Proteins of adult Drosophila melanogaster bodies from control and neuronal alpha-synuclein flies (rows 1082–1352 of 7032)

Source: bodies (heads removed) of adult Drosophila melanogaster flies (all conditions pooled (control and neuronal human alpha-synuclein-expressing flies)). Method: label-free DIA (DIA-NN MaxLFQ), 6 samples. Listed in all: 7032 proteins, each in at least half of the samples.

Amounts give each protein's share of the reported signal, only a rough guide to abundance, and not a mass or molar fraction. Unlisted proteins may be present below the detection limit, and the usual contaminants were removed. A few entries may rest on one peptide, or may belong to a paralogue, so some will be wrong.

| gene | description | amount (ppm) |
| --- | --- | --- |
| zda | Peptidylprolyl isomerase | 110 |
| Dmel\CG42564 | SCP domain-containing protein | 110 |
| eIF4G1 | Eukaryotic translation initiation factor 4G1, isoform B | 110 |
| CG3364 | GH17623p | 110 |
| Ar5 | LD24679p | 110 |
| Dmel\CG31937 | IP05441p | 110 |
| Dmel\CG8547 | Uncharacterized protein, isoform C | 110 |
| Uro | Uricase | 110 |
| Dmel\CG17919 | GH14494p | 110 |
| antr | Antares, isoform B | 110 |
| Cnx99A | Calnexin 99A, isoform A | 110 |
| Idgf2 | Chitinase-like protein Idgf2 | 110 |
| CCT4 | T-complex protein 1 subunit delta | 110 |
| AP-2alpha | AP-2 complex subunit alpha | 110 |
| Acox1 | Acyl-coenzyme A oxidase 1 | 110 |
| CG33091 | Uncharacterized protein, isoform A | 110 |
| babos | Babos, isoform A | 110 |
| BcDNA:RH62365 | acylphosphatase | 110 |
| CG13335 | GEO02102p1 | 110 |
| Cyp9b2 | Cytochrome P450 9b2 | 110 |
| Sara | Zinc finger FYVE domain-containing protein | 110 |
| zip | Myosin heavy chain, non-muscle | 110 |
| GRP170 | EG:25E8.1 protein | 110 |
| FBgn 33734 | LD23856p | 110 |
| Pld3 | GM01519p | 110 |
| Oat | Ornithine aminotransferase, mitochondrial | 110 |
| Gnpda | Glucosamine-6-phosphate deaminase | 110 |
| DhpD | Guanine deaminase | 110 |
| GstE7 | Glutathione S transferase E7 | 110 |
| Syt1 | Synaptotagmin 1 | 110 |
| Dmel\CG10184 | LD34157p | 110 |
| Obp56e | GEO08224p1 | 110 |
| Ance | Angiotensin-converting enzyme | 110 |
| Fit1 | Unc-112-related protein | 110 |
| CG11334 | Methylthioribose-1-phosphate isomerase | 110 |
| BcDNA:GH05582 | Bloated, isoform D | 110 |
| Dmel\CG30395 | Uncharacterized protein | 110 |
| CG16760 | Inosine phosphorylase | 100 |
| Prosalpha5 | Proteasome subunit alpha type-5 | 100 |
| Ost48 | Dolichyl-diphosphooligosaccharide--protein glycosyltransferase 48 kDa subunit | 100 |
| AP-2sigma | AP complex subunit sigma | 100 |
| mRpS9 | Mitochondrial ribosomal protein S9 | 100 |
| Dmel\CG10512 | Uncharacterized protein, isoform A | 100 |
| Coprox | Oxygen-dependent coproporphyrinogen-III oxidase | 100 |
| CG3884-RB | IP19903p | 100 |
| FBXL8 | FI05230p | 100 |
| Dmel\CG6878 | Protein MGR2 homolog | 100 |
| Dmel\CG12321 | Proteasome assembly chaperone 2 | 100 |
| speck | Arylalkylamine N-acetyltransferase 1 | 100 |
| Dmel\CG4752 | FI03324p | 100 |
| Apt1 | palmitoyl-protein hydrolase | 100 |
| anon-WO0118547.268 | Uncharacterized protein, isoform C | 100 |
| Rab4 | Small monomeric GTPase | 100 |
| slf | HL04814p | 100 |
| Afg3l2 | AFG3 like matrix AAA peptidase subunit 2, isoform A | 100 |
| Irp-1A | Citrate hydro-lyase | 100 |
| anon-WO0172774.138 | GM09977p | 100 |
| Dmel\CG11309 | LD40450p | 100 |
| eIF3i | Eukaryotic translation initiation factor 3 subunit I | 100 |
| TppII | Tripeptidyl-peptidase 2 | 100 |
| l(2)k09913 | LD15586p | 100 |
| sut4 | GH07001p | 100 |
| prtp | Thioredoxin domain-containing protein 5 homolog | 100 |
| Dmel\CG3663 | Isochorismatase domain-containing protein 1 | 100 |
| yps | LD37574p | 100 |
| SmydA-3 | RE12806p | 100 |
| bcn92 | LYR motif-containing protein 4 homolog | 100 |
| Mpi | Mannose-6-phosphate isomerase | 100 |
| Dmel\CG10562 | GH10454p | 100 |
| Scox | AT19154p | 100 |
| Cpr62Bb | Cuticular protein 62Bb, isoform A | 100 |
| CaMKII | Calcium/calmodulin-dependent protein kinase type II alpha chain | 100 |
| Vps4 | Vesicle-fusing ATPase | 100 |
| BcDNA:AT19802 | Uncharacterized protein | 100 |
| ThrRS | Threonyl-tRNA synthetase | 100 |
| hoip | NHP2-like protein 1 homolog | 100 |
| bs30c03.y1 | FI13205p | 100 |
| AP-1-2beta | AP complex subunit beta | 100 |
| Manf | Mesencephalic astrocyte-derived neurotrophic factor homolog | 100 |
| Dmel\CG12814 | Uncharacterized protein, isoform E | 100 |
| Gk2 | Glycerol kinase | 100 |
| CG45078 | Uncharacterized protein CG45078 | 100 |
| Oadh | Probable 2-oxoadipate dehydrogenase complex component E1 homolog | 100 |
| Prosbeta1 | Proteasome subunit beta | 100 |
| Dmel\CG33926 | Uncharacterized protein, isoform A | 99 |
| Rpi | Ribose-5-phosphate isomerase | 99 |
| S-Lap8 | Cysteinylglycine-S-conjugate dipeptidase | 99 |
| Rab7 | Ras-related protein Rab7 | 99 |
| Marc | FI02892p | 99 |
| Sqor | Sulfide:quinone oxidoreductase, mitochondrial | 99 |
| 152078_at | glutaryl-CoA dehydrogenase (ETF) | 99 |
| pain | Transient receptor potential cation channel protein painless | 99 |
| Cyp313a1 | Probable cytochrome P450 313a1 | 99 |
| Dmel\CG11474 | Sugar phosphate phosphatase | 99 |
| lwr | Dorsal interacting protein 4 | 99 |
| Dmel\CG10513 | GH13495p | 99 |
| Dmel\CG30278 | FI08015p | 98 |
| Zasp67 | Z band alternatively spliced PDZ-motif protein 67, isoform G | 98 |
| Vha100-1 | V-type proton ATPase subunit a | 98 |
| Bhmt | Betaine-homocysteine S-methyltransferase | 98 |
| CRMP | Collapsin response mediator protein | 98 |
| Dmel\CG1236 | Glyoxylate reductase/hydroxypyruvate reductase | 98 |
| Dmel\CG10514 | LP23833p | 98 |
| AdSL | Adenylosuccinate lyase | 98 |
| exu | Maternal protein exuperantia | 98 |
| BEST:CK00496 | Uncharacterized protein, isoform A | 98 |
| Dmel\CG8665 | 10-formyltetrahydrofolate dehydrogenase | 98 |
| Dmel\CG8132 | omega-amidase | 97 |
| Hsp23 | Heat shock protein 23 | 97 |
| BcDNA:RH27395 | Uncharacterized protein, isoform O | 97 |
| Coq9 | Ubiquinone biosynthesis protein COQ9, mitochondrial | 97 |
| Dmel\CG3999 | Glycine cleavage system P protein | 97 |
| Dmel\CG8813 | GH27752p | 97 |
| Dmel\CG34325 | MIP06432p1 | 97 |
| Dmel\CG3164 | Uncharacterized protein, isoform A | 97 |
| Cont | Contactin | 97 |
| Obp56f | IP02289p | 97 |
| Dmel\CG8839 | LD05247p | 97 |
| CG12432 | Uncharacterized protein, isoform C | 96 |
| RhoGEF2 | Rho guanine nucleotide exchange factor 2, isoform D | 96 |
| CG3950 | Uncharacterized protein, isoform T | 96 |
| MRP | Multidrug-Resistance like protein 1, isoform I | 96 |
| Acer | Angiotensin-converting enzyme-related protein | 96 |
| Dyb | Dystrobrevin, isoform F | 96 |
| Dmel\CG10560 | GH11066p | 96 |
| BG:DS01759.2 | Uncharacterized protein, isoform A | 96 |
| CG3107 | Presequence protease, mitochondrial | 96 |
| Dbp73D | Probable ATP-dependent RNA helicase Dbp73D | 95 |
| Stoml2 | IP15825p | 95 |
| Mccc1 | GM14617p | 95 |
| Rpn11 | 26S proteasome non-ATPase regulatory subunit 14 | 95 |
| Sfp70A4 | GEO11768p1 | 95 |
| Hsp60B | 60 kDa heat shock protein homolog 1, mitochondrial | 95 |
| drk | Growth factor receptor-bound protein 2 | 95 |
| ALiX | ALG-2 interacting protein X | 94 |
| Acox57D-p | Acyl-coenzyme A oxidase | 94 |
| Pgls | Probable 6-phosphogluconolactonase | 94 |
| shi | Dynamin | 94 |
| Gs1l | Probable pseudouridine-5'-phosphatase | 94 |
| Arl1 | ADP-ribosylation factor-like protein 1 | 94 |
| SmydA-9 | SET and MYND domain containing, arthropod-specific, member 9, isoform A | 94 |
| pont | RuvB-like helicase 1 | 94 |
| Dmel\CG43319 | Seminal fluid protein | 94 |
| Lac | Lachesin | 94 |
| Arlr | Endoribonuclease Arlr | 94 |
| CHOp24 | CHOp24, isoform A | 94 |
| Dmel\CG42782 | Uncharacterized protein, isoform A | 93 |
| Dmel\CG1774 | GH08048p | 93 |
| Pep | Zinc finger protein on ecdysone puffs | 93 |
| LysE/LysD/LysB | Lysozyme E | 93 |
| LanB2 | Laminin subunit gamma-1 | 93 |
| Pvr | PDGF-and VEGF-receptor related, isoform J | 93 |
| Dmel\CG5126 | LD42035p | 93 |
| Dmel\CG31373 | Peptide deformylase | 93 |
| Dmel\CG13850 | GH07286p | 93 |
| Dmel\CG1513 | Oxysterol-binding protein | 93 |
| Cand1 | Cullin-associated NEDD8-dissociated protein 1 | 93 |
| POLDIP2 | Polymerase (DNA-directed), delta interacting protein 2, isoform B | 92 |
| TotA | Protein Turandot A | 92 |
| AlaRS | Alanine--tRNA ligase, cytoplasmic | 92 |
| Dmel\CG12990 | RE33814p | 92 |
| plx | FI17814p1 | 92 |
| Dmel\CG34130 | trypsin | 92 |
| CG8475 | Probable phosphorylase b kinase regulatory subunit beta | 92 |
| Lam | Lamin Dm0 | 91 |
| Obp22a | Odorant binding protein b | 91 |
| Spase22-23 | Signal peptidase complex subunit 3 | 91 |
| Ostgamma | GH11935p | 91 |
| ergic53 | Ergic53, isoform A | 91 |
| Sms | Spermine synthase, isoform D | 91 |
| Dmel\CG6432 | Acyl-CoA synthetase short-chain family member 3, mitochondrial | 91 |
| pdgy | Luciferin 4-monooxygenase | 90 |
| Adgf-A | Adenosine deaminase | 90 |
| eIF1A | Eukaryotic translation initiation factor 4C | 90 |
| Tg | protein-glutamine gamma-glutamyltransferase | 90 |
| sgg | Protein kinase shaggy | 90 |
| Spn47C | GH18514p | 90 |
| ERp44 | Endoplasmic reticulum protein 44, isoform A | 89 |
| Npc2a | NPC intracellular cholesterol transporter 2 homolog a | 89 |
| Spp | SD07518p | 89 |
| Rpn12 | 26S proteasome non-ATPase regulatory subunit 8 | 89 |
| AhcyL1 | Adenosylhomocysteinase-like 1 | 89 |
| shv | DnaJ homolog shv | 89 |
| eIF3c | Eukaryotic translation initiation factor 3 subunit C | 89 |
| Sord2 | Sorbitol dehydrogenase | 89 |
| CCT5 | CCT-epsilon | 88 |
| NEST:bs17h08 | AT18705p | 88 |
| Ppat-Dpck | Bifunctional phosphopantetheine adenylyltransferase - Dephospho-CoA kinase | 88 |
| CG7766 | Probable phosphorylase b kinase regulatory subunit alpha | 88 |
| Tsp42Ef | Tetraspanin | 88 |
| endos | Endosulfine, isoform A | 88 |
| CG8728-RA | Alpha-MPP | 88 |
| FBgn | Aa_trans domain-containing protein | 88 |
| Ufd1 | Ubiquitin fusion degradation protein 1 homolog | 87 |
| Dip-C | Dipeptidase C, isoform A | 87 |
| AIF | Putative apoptosis-inducing factor 1, mitochondrial | 87 |
| Saf-B | Scaffold attachment factor B, isoform B | 87 |
| Dmel\CG5787 | LD23647p | 87 |
| Sap47 | Synapse-associated protein of 47 kDa | 87 |
| mEFG1 | Elongation factor G, mitochondrial | 87 |
| Dmel\CG1304 | trypsin | 87 |
| anon-WO0118547.80 | FI21342p1 | 87 |
| Jon99Cii/Jon99Ciii | Serine protease 1 | 87 |
| AnxB11 | Annexin B11 | 87 |
| CG12375 | Beta-lactamase-like protein 2 homolog | 87 |
| Ugt36E1 | UDP-glucuronosyltransferase | 86 |
| vari | FI17352p1 | 86 |
| veli | Protein lin-7 homolog | 86 |
| Tom40 | Mitochondrial import receptor subunit TOM40 homolog 1 | 86 |
| Dmel\CG17575 | Uncharacterized protein, isoform B | 86 |
| Ggt-1 | Gamma-glutamyl transpeptidase, isoform A | 86 |
| ABCB7 | ATP binding cassette subfamily B member 7, isoform A | 86 |
| swm | Zinc finger protein swm | 86 |
| CCG31673 | Glyoxylate reductase/hydroxypyruvate reductase | 85 |
| AnxB10 | Annexin B10 | 85 |
| Tina-1 | Troponin C-akin-1 protein | 85 |
| Sems | Seminase | 85 |
| Dmel\CG6638 | Butyryl-CoA dehydrogenase | 85 |
| for | cGMP-dependent protein kinase, isozyme 2 forms cD4/T1/T3A/T3B | 85 |
| BcDNA.GH02439 | BcDNA.GH02439 | 85 |
| ATPsynbetaL | ATP synthase subunit beta | 85 |
| Akap200 | A-kinase anchor protein 200 | 85 |
| Dmel\CG10749 | Malate dehydrogenase | 85 |
| eIF4H1 | Eukaryotic translation initiation factor 4H | 85 |
| sgll | Pyridoxal 5'-phosphate synthase | 85 |
| eIF3l | Eukaryotic translation initiation factor 3 subunit L | 85 |
| Srp68 | Signal recognition particle subunit SRP68 | 84 |
| EG:22E5.5 | SD06560p | 84 |
| P5cr | Pyrroline-5-carboxylate reductase | 84 |
| Ndg | Nidogen | 84 |
| Dmel\CG13492 | DUF753 domain-containing protein | 84 |
| Dmel\CG12766 | Aldo_ket_red domain-containing protein | 84 |
| gammaCOP | Coatomer subunit gamma | 84 |
| CG43057-RA | MIP06238p | 84 |
| Slu7 | Pre-mRNA-splicing factor Slu7 | 84 |
| Dh31-R | Diuretic hormone 31 receptor, isoform C | 84 |
| Gk1 | Glycerol kinase | 84 |
| asrij | OCIA domain-containing protein 1 | 84 |
| GCS2alpha | Glucosidase II subunit alpha | 84 |
| Dmel\CG6908 | Uncharacterized protein, isoform A | 84 |
| SF2 | Splicing factor, arginine/serine-rich 1 | 83 |
| Stip1 | Stress-induced-phosphoprotein 1 | 83 |
| Dmel\CG33217 | RE15216p | 83 |
| Jon65Aiv | Jonah 65Aiv | 83 |
| Sec63 | RE14391p | 83 |
| Spn42Dd | Serine protease inhibitor 42Dd | 83 |
| Fas2 | Fasciclin-2 | 83 |
| Dmel\CG31313 | GEO08217p1 | 83 |
| Dmel\CG8507 | LD29322p | 83 |
| Dmel\CG33170 | Uncharacterized protein, isoform A | 83 |
| Dmel\CG17597 | propanoyl-CoA C-acyltransferase | 83 |
| Rab2 | Ras-related protein Rab-2 | 83 |
| if | Integrin alpha-PS2 | 82 |
| Jheh3 | Epoxide hydrolase | 82 |
| IntS2 | Integrator complex subunit 2 | 82 |
| Dmel\CG7408 | Uncharacterized protein, isoform B | 82 |
| HINT1 | Histidine triad nucleotide binding protein 1, isoform A | 82 |
| Lrpprc2 | EG:BACN32G11.3 protein | 82 |
| Dh44-R2 | Diuretic hormone 44 receptor 2, isoform B | 82 |
| Sec24CD | Secretory 24CD, isoform C | 82 |
| AANATL7 | Arylalkylamine N-acetyltransferase-like 7, isoform A | 82 |
| Dmel\CG13907 | GH22266p | 82 |
| ogre | Innexin inx1 | 82 |
| CG2640 | GH28833p | 82 |
| Fmo-2 | Flavin-containing monooxygenase | 82 |
| CD98hc | CD98 heavy chain, isoform G | 82 |
| LeuRS | Leucyl-tRNA synthetase | 82 |
| anon-WO0172774.24 | UBX domain-containing protein 4 | 82 |
| Dmel\CG1635 | LD44914p | 82 |
| Dmel\CG11598 | Lipase | 82 |
| glo | AT27789p | 81 |